Peroxidasin homolog pxn-1 (pxn-1), Caenorhabditis elegans

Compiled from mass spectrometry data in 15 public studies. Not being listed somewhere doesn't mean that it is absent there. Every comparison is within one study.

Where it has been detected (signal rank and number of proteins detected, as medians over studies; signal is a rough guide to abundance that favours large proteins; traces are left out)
* whole animal — no. 2200 of 5000 (3 studies, 2200 to 2900)
* dauer larva — no. 1700 of 3100 (1 study)
* young adult — no. 2200 of 5200 (2 studies, 1600 to 2800)
* L4 larva — no. 3100 of 6000 (1 study)
* whole organism — no. 2900 of 5100 (3 studies, 2700 to 3400)
* whole body — no. 3400 of 5300 (3 studies, 2900 to 4300)

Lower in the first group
* day 6 vs day 0, wild type [insoluble protein aggregates from Caenorhabditis elegans]: quantified only in wt D0 (n=3)
* adult day 12 vs adult day 2, both control RNAi [whole adult Caenorhabditis elegans worms fed E. coli HT115]: 1.7× (n=5)
* 200 µg/mL silica nanoparticles vs water mock control [whole 4-day-old adult Caenorhabditis elegans EG1285 unc-47p::GFP GABAergic reporter worms]: 2.7× (n=6)